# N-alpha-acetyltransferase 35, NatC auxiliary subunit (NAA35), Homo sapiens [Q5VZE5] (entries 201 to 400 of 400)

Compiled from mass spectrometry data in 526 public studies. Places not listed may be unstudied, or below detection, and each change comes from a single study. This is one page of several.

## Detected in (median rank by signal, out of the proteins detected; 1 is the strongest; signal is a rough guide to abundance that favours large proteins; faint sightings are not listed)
- LX-2 cells [rank 3400 of 7300 (2 studies, 2800 to 4000)]
- HPNE cells [rank 2800 of 4900 (1 study)]
- Caco-2 cells (Homo sapiens with Severe acute respiratory syndrome coronavirus 2) [rank 3200 of 6300 (2 studies, 3100 to 3200)]
- lung [rank 4000 of 9800 (2 studies, 3900 to 4100)]
- bronchial epithelial cells (Homo sapiens with Severe acute respiratory syndrome coronavirus 2) [rank 3000 of 5400 (1 study)]
- A549-ACE2 cells [rank 3100 of 5700 (3 studies, 2800 to 3500)]
- K562 cells [rank 3400 of 7200 (12 studies, middle half 2500 to 4200)]
- bronchial epithelial cells (Homo sapiens with Severe acute respiratory syndrome-related coronavirus) [rank 3000 of 5400 (1 study)]
- cultured cancer cells [rank 3700 of 8300 (1 study)]
- HepG2 cells [rank 3700 of 8000 (10 studies, middle half 2100 to 4300)]
- Hep3B2.1-7 cells [rank 3300 of 6600 (1 study)]
- HT-29 cells [rank 3700 of 8300 (4 studies, 2300 to 4500)]
- mammary xenograft tumor (Homo sapiens with Mus musculus) [rank 3700 of 8100 (1 study)]
- colon organoids [rank 3500 of 7500 (1 study)]
- EA.hy926 cells [rank 3600 of 7900 (2 studies, 3100 to 4200)]
- WM239A cells [rank 3500 of 7200 (1 study)]
- glioma stem cells [rank 3800 of 8500 (2 studies, 3200 to 4400)]
- tumor pericytes [rank 3100 of 5600 (1 study)]
- giant cell tumor of bone cells [rank 3500 of 7000 (1 study)]
- cancer-associated fibroblasts [rank 3400 of 6700 (2 studies, 2800 to 3900)]
- HUVEC [rank 3600 of 7500 (4 studies, 2200 to 4400)]
- HFFF-TERT fibroblasts (Homo sapiens with Human betaherpesvirus 5) [rank 3500 of 7000 (2 studies, 3000 to 3900)]
- gastric cancer cell lines [rank 3600 of 7500 (1 study)]
- cervical squamous cell carcinoma cells [rank 3300 of 6300 (1 study)]
- A1847 cells [rank 2800 of 4400 (1 study)]
- osteosarcoma cells [rank 3500 of 7100 (1 study)]
- MOLT-4 cells [rank 3300 of 6100 (1 study)]
- prostate cancer cells [rank 3800 of 8400 (2 studies, 3100 to 4500)]
- low-grade serous ovarian carcinoma cell lines [rank 3100 of 5500 (1 study)]
- melanoma cells [rank 3600 of 7400 (1 study)]
- SNU-387 cells [rank 3400 of 6300 (2 studies, 2100 to 4600)]
- HFF-1 cells [rank 3600 of 7200 (2 studies, 3200 to 4000)]
- anterior lens capsule [rank 3100 of 5500 (1 study)]
- Jurkat cells [rank 3500 of 6800 (11 studies, middle half 3200 to 3900)]
- lung endothelial cells [rank 3900 of 8500 (1 study)]
- Huh7 cells (Homo sapiens with Severe acute respiratory syndrome coronavirus 2) [rank 3300 of 5900 (2 studies, 2200 to 4400)]
- AML cells [rank 3500 of 6600 (1 study)]
- DKFZ-BT66 cells [rank 3200 of 5700 (1 study)]
- HMC3 cells [rank 3900 of 8100 (2 studies, 3200 to 4500)]
- pancreatic neuroendocrine neoplasm [rank 3600 of 7000 (1 study)]
- osteoblasts [rank 3600 of 7100 (1 study)]
- SCC13 cells [rank 2800 of 4400 (1 study)]
- brain endothelial cells [rank 4000 of 8500 (1 study)]
- THP-1 cells [rank 3400 of 6100 (6 studies, 3000 to 3900)]
- Huh7 cells [rank 3700 of 7500 (8 studies, middle half 2700 to 4200)]
- kidney endothelial cells [rank 4000 of 8500 (1 study)]
- HEK293T cells (Homo sapiens with Severe acute respiratory syndrome coronavirus 2) [rank 3100 of 5200 (1 study)]
- aortic endothelial cells [rank 4000 of 8600 (1 study)]
- HAP1 cells [rank 3700 of 7100 (9 studies, middle half 3100 to 4100)]
- bronchial epithelial cells [rank 3200 of 5500 (1 study)]
- NCI-H2030 cells [rank 3300 of 5600 (2 studies, 3200 to 3300)]
- cortical organoids [rank 3100 of 4900 (3 studies, 2600 to 3200)]
- temporal cortex [rank 3100 of 4800 (2 studies, 2600 to 3500)]
- Huh7 cells (Homo sapiens with MERS coronavirus) [rank 3700 of 6900 (1 study)]
- IGROV1 cells [rank 3200 of 5200 (1 study)]
- HCCLM3 cells [rank 3400 of 5800 (1 study)]
- Mast97 cells [rank 4200 of 8700 (1 study)]
- mesenchymal stem cells [rank 3700 of 6900 (2 studies, 3000 to 4400)]
- AGS cells [rank 3200 of 5300 (3 studies, 2200 to 3300)]
- HPAF-II cells [rank 3200 of 4900 (1 study)]
- NB1 cells [rank 4100 of 8300 (2 studies, 3500 to 4700)]
- AC16 cells (Homo sapiens with Severe acute respiratory syndrome coronavirus 2) [rank 3000 of 4400 (1 study)]
- 1BR3-hTERT cells [rank 3900 of 7400 (1 study)]
- iPSC-derived cardiomyocytes [rank 3600 of 6500 (3 studies, 3200 to 4200)]
- MAST109 cells [rank 4200 of 8700 (1 study)]
- SK-MEL-2 cells [rank 3700 of 6600 (1 study)]
- A549-ACE2 cells (Homo sapiens with Severe acute respiratory syndrome-related coronavirus) [rank 3400 of 5700 (1 study)]
- DAOY cells [rank 3500 of 5900 (2 studies, 2600 to 4400)]
- granulosa cells [rank 3400 of 5700 (1 study)]
- induced hepatocytes [rank 3500 of 5900 (1 study)]
- bone marrow mesenchymal stromal cells [rank 3500 of 5800 (1 study)]
- VL-17A cells [rank 3600 of 6100 (1 study)]
- liver endothelial cells [rank 4200 of 8400 (1 study)]
- MEG-01 cells [rank 4000 of 7400 (1 study)]
- LS174T cells [rank 3600 of 6000 (1 study)]
- SK-N-BE(2) cells (Homo sapiens with Human alphaherpesvirus 3) [rank 3500 of 5600 (1 study)]
- blood outgrowth endothelial cells [rank 4300 of 8300 (1 study)]
- SK-N-BE(2) cells [rank 3800 of 6600 (2 studies, 3700 to 3800)]
- 22Rv1 cells [rank 3800 of 6700 (3 studies, 3200 to 4100)]
- cardiac endothelial cells [rank 4300 of 8400 (1 study)]
- LNCaP cells [rank 3800 of 6400 (4 studies, 3700 to 4200)]
- 2-cell embryo [rank 3700 of 6100 (1 study)]
- cerebral cortex [rank 3700 of 6200 (2 studies)]
- cultured adipocytes [rank 3700 of 6000 (1 study)]
- CD4+ T cells [rank 4200 of 7700 (1 study)]
- enteroids [rank 3800 of 6300 (1 study)]
- THP-1 macrophages [rank 3600 of 5600 (3 studies, 1600 to 3600)]
- DLD-1 cells [rank 4200 of 7800 (4 studies, 2500 to 4400)]
- KG-1a cells [rank 3700 of 6000 (1 study)]
- endothelial colony forming cells [rank 4400 of 8300 (1 study)]
- HCT-15 cells [rank 3500 of 5400 (1 study)]
- KCNR cells [rank 4500 of 8700 (1 study)]
- AsPC-1 cells [rank 4000 of 6700 (1 study)]
- tumor [rank 3900 of 6200 (1 study)]
- A549 cells (Homo sapiens with Influenza B virus) [rank 3600 of 5300 (1 study)]
- NIH:OVCAR-3 cells [rank 3400 of 4900 (1 study)]
- iPSC-derived endothelial cells [rank 4000 of 6700 (1 study)]
- 293T cells (Homo sapiens with Severe acute respiratory syndrome coronavirus 2) [rank 4300 of 7600 (1 study)]
- HFF-1 cells (Homo sapiens with Human betaherpesvirus 5) [rank 3500 of 5100 (1 study)]
- HMy2.C1R cells [rank 4300 of 7700 (1 study)]
- ovarian tumor [rank 4500 of 8100 (2 studies, 4100 to 4900)]
- kidney [rank 4000 of 6400 (1 study)]
- NCI-H292 cells [rank 3800 of 6000 (1 study)]
- 293T cells [rank 4300 of 7600 (1 study)]
- esophagus [rank 3900 of 6000 (1 study)]
- Huh7 cells (Homo sapiens with SARS coronavirus) [rank 4000 of 6500 (1 study)]
- naive T cells [rank 3700 of 5400 (1 study)]
- LM3 cells [rank 3600 of 5300 (1 study)]
- U1 cells (Homo sapiens with Human immunodeficiency virus 1) [rank 4000 of 6400 (1 study)]
- left atrium [rank 3700 of 5300 (1 study)]
- transplanted colon organoids [rank 4200 of 6700 (1 study)]
- HPAC cells [rank 4000 of 6100 (1 study)]
- KYSE-270 cells [rank 4600 of 8300 (1 study)]
- liver sinusoidal endothelial cells [rank 4200 of 6800 (1 study)]
- SEM cells [rank 4600 of 8100 (1 study)]
- Merkel cell carcinoma xenograft tumor (Homo sapiens with Mus musculus) [rank 5300 of 11000 (1 study)]
- proximal tubular epithelial cells [rank 4100 of 6400 (1 study)]
- hepatic stellate cells [rank 4200 of 6400 (1 study)]
- MV4-11 cells [rank 4800 of 8400 (2 studies, 4700 to 4900)]
- synovial fibroblasts [rank 4100 of 6000 (1 study)]
- intestinal organoid monolayers (Homo sapiens with microbial community) [rank 4200 of 6300 (1 study)]
- LP-1 cells [rank 4800 of 8100 (1 study)]
- skin organoid epidermis [rank 4500 of 7100 (1 study)]
- H460 cells [rank 4300 of 6500 (1 study)]
- OPM-2 cells [rank 4800 of 8100 (1 study)]
- peripheral blood mononuclear cells [rank 4300 of 6300 (1 study)]
- colorectal tumor [rank 4800 of 8000 (2 studies, 3800 to 5900)]
- kidney tubulointerstitium [rank 4400 of 6800 (1 study)]
- cardiac organoids [rank 4400 of 6600 (1 study)]
- IMR-90 cells [rank 4700 of 7500 (1 study)]
- breast tumor [rank 4400 of 6700 (1 study)]
- LPS141 cells [rank 4400 of 6600 (1 study)]
- Panc-1 cells [rank 4400 of 6600 (5 studies, 2900 to 4900)]
- iPSC-derived midbrain dopaminergic neurons [rank 4500 of 6800 (2 studies, 4400 to 4500)]
- colon goblet cells [rank 4500 of 6800 (1 study)]
- jejunal enteroids [rank 4500 of 6700 (1 study)]
- COR-L24 cells [rank 5100 of 8500 (1 study)]
- skin tumor [rank 4500 of 6500 (1 study)]
- SU.86.86 cells [rank 4900 of 7900 (1 study)]
- pericytes [rank 4500 of 6500 (1 study)]
- VCaP cells [rank 4700 of 7100 (1 study)]
- mobilized peripheral blood CD34+ cells [rank 5100 of 8300 (1 study)]
- EBC-1 cells [rank 4700 of 7100 (1 study)]
- OV81.2 cells [rank 4800 of 7200 (1 study)]
- Ishikawa cells [rank 4700 of 6800 (1 study)]
- A431 cells [rank 5100 of 8000 (2 studies, 4700 to 5600)]
- liver metastasis [rank 4900 of 7000 (1 study)]
- GAMG cells [rank 5000 of 7400 (1 study)]
- leukemic stem/progenitor cells [rank 5200 of 7800 (1 study)]
- TT cells [rank 5300 of 8100 (1 study)]
- hippocampal graft (Homo sapiens with Mus musculus) [rank 5200 of 7600 (1 study)]
- iPSC-derived retinal pigment epithelium [rank 5200 of 7600 (1 study)]
- head and neck squamous cell carcinoma tumor [rank 5800 of 9200 (1 study)]

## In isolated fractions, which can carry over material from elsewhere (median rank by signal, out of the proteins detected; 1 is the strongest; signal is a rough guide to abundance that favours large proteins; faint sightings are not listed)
- fibroblasts, organelles (Homo sapiens with Murine respirovirus) [rank 940 of 6700 (1 study)]
- fibroblasts, organelles [rank 980 of 6700 (1 study)]

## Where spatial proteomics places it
- ribosome [SGBS adipocytes, CFBE41o- cells]
- mitochondrial matrix (UniProt gives cytoplasm) [HEK293 cells]
- ribosome and other large protein complexes [A549 cells]
- ribosome and protein complexes [A549 cells]

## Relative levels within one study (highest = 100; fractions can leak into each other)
- HuH-1 cells 100, HuH-6 cells 77, PLC/PRF/5 cells 69, SNU-182 cells 63, down to SNU-387 cells 42
- NCI-H1975 cells 100, BLM cells 86, SK-MEL-147 cells 77, NCI-H2030 cells 76, down to K562 cells 39
- SW1990 cells 100, Panc 10.05 cells 80, PANC-1 cells 65, MIA PaCa-2 cells 61, down to HPAC cells 33
- HuH-1 cells 100, Huh-6 cells 77, PH5CM-LTb1 cells 73, PLC/PRF/5 cells 69, down to SNU-387 cells 42
- fractions of HEK293T cells: whole 100, microsomes 68, REEP5-positive ER membrane vesicles 57

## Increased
- thalidomide-degrader-resistant vs parental [human A1847 ovarian cancer cells]: 2× (n=4)
- adrenocortical tumour vs normal adrenal tissue [adrenal gland tissue from children]: 1.8× (n=32)
- SARS-CoV-2 infection (24 h) vs mock [human Calu-3 cells]: 1.3× (n=3)
- Ngn2-induced neurons (18 days) vs hiPSCs [human hiPSC-derived Ngn2-induced neurons vs human hiPSCs]: 2.4× (n=2)
- day 40 neurons vs undifferentiated iPSCs [human iPSC-derived NGN2-induced glial-free excitatory neurons (igNeurons) differentiated from iPSCs]: 1.5× (n=3)
- hepatocellular carcinoma tumor vs adjacent non-tumor tissue [liver tissue from patients with hepatocellular carcinoma]: 1.6× (n=124)
- day 15 of differentiation vs day 0, wild type [human LUHMES cells differentiated towards neurons in culture]: 1.9× (n=3)
- differentiated vs undifferentiated, wild type [human SH-SY5Y neuroblastoma cells]: 3.3× (n=3)
- retinoic acid then retinoic acid plus TPA in 10% FBS for 6 days vs undifferentiated [human SH-SY5Y neuroblastoma cells]: 1.7× (n=3)
- temozolomide for 6 days vs untreated [human U251 glioblastoma cells under continuous temozolomide treatment]: 1.5× (n=5)

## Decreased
- Toxoplasma gondii infection vs uninfected [cultured human cells]: quantified only in uninfected (n=6)
- HCMV infection (72 h) vs mock, in wild-type cells [human HFF-1 foreskin fibroblasts]: 1.7× (n=4)
- HCMV infection (72 h) vs mock, in ZAP knockout cells [human HFF-1 foreskin fibroblasts]: 1.8× (n=4)
- narciclasine (24 h) vs DMSO [human HMC3 microglial cells]: 1.7× (n=3)
- Torin2 (24 h) vs DMSO [human HMC3 microglial cells]: 2.1× (n=3)
- day 17 of differentiation vs day 0 iPSCs [human Ff-I01 iPSCs differentiated into hepatocyte-like cells in 2D culture]: 1.6× (n=2)
- LNCaP prostate cancer cells vs benign RWPE-1 cells, both in MEM [human LNCaP prostate cancer cells vs human RWPE-1 benign prostate epithelial cells]: 1.5× (n=3)
- co-culture with neural progenitor cells vs spheroids alone [human MCF-7 breast cancer cells FACS-sorted from 3D spheroids]: 1.4× (n=4)
- 500 nM brequinar (7 days) vs DMSO [human PaTu-8902 pancreatic cancer cells]: 1.7× (n=3)
- 5 uM brequinar (7 days) vs DMSO [human PaTu-8902 pancreatic cancer cells]: 1.7× (n=3)

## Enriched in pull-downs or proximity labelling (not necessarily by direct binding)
- Kir2.1 Δ314-315 mutant BioID vs transmembrane control BioID [BirA*-FLAG bait BioID streptavidin pull-downs from human Flp-In T-REx 293 cells]: 11× (n=3)
- FAM134B BiCAP pull-down vs control vector pull-down [anti-GFP BiCAP pull-downs from human HEK293T cells co-expressing V1 and V2 constructs]: 2.5× (n=3)
- FAM134B BiCAP pull-down vs control vector pull-down, both with Torin 1 [anti-GFP BiCAP pull-downs from human HEK293T cells co-expressing V1 and V2 constructs]: 2.6× (n=3)

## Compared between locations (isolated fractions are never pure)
- late vs early endosomes, infected without amphotericin B [Homo sapiens A549 cells]: 1.9× lower (n=3)
- nucleus vs cytosol, resting cells [Homo sapiens CD4+ T cells]: 2.6× lower (n=3)
- membrane/organelle fraction vs cytosol, resting cells [Homo sapiens CD4+ T cells]: 2.4× lower (n=3)
- microsomes vs cell lysate [human HEK293T cells expressing cleavable epitope-tagged REEP5]: 1.6× lower (n=3)
- microsomes vs cell lysate [human HEK293T cells expressing cleavable epitope-tagged SEC61b]: 1.7× lower (n=3)
- HT-29 cells vs iPSCs [Homo sapiens]: 1.3× lower (n=3)
- MoVes vs small EVs [extracellular vesicles from human MDA-MB-231 breast cancer cells]: 1.6× lower (n=3)
- fibroblast-like synoviocytes vs mesenchymal stromal cells [Homo sapiens]: 1.6× lower (n=5)

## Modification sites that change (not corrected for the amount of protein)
- K44 acetylation (Q5VZE5): KANSL2 knockout vs wild type [human JJN3 multiple myeloma cells]: 1.3× higher (n=4)
- S6 phosphorylation (Q5VZE5): 30 min anti-IgM stimulation vs unstimulated, both with DMSO solvent [human BL-2 Burkitt lymphoma cells]: 1.9× higher (n=2)
- S6 phosphorylation (Q5VZE5): trametinib (1 µM, 2 h) vs DMSO [human WM239a melanoma cells stably expressing BRAF V600E]: 3.1× lower (n=4)
- Y646 phosphotyrosine (Q5VZE5): BTK L528W vs wild-type BTK, both DMSO-treated [human TMD8 lymphoma cells expressing BTK]: 1.7× lower (n=2)
- Y646 phosphotyrosine (Q5VZE5): pirtobrutinib vs DMSO in wild-type BTK cells [human TMD8 lymphoma cells expressing BTK]: 1.5× lower (n=2)